**Organic hydroperoxide resistance protein OhrB (ohrB), Acinetobacter baumannii**

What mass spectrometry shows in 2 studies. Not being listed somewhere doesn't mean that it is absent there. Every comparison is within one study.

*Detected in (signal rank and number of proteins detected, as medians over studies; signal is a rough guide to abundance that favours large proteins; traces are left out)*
cultured cells: #590 of 2000 (2 studies, 460 to 720)

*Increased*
Acinetobacter baumannii ATCC 19606 cells | xanthocillin X-resistant mutants vs wild type | 1.6× (n=4)

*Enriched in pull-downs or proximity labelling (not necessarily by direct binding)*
avidin pull-downs from cytosol of Acinetobacter baumannii ATCC 19606 cells | XPP probe vs DMSO, UV irradiated, cytosol | quantified only in cytosol probe UV (n=4)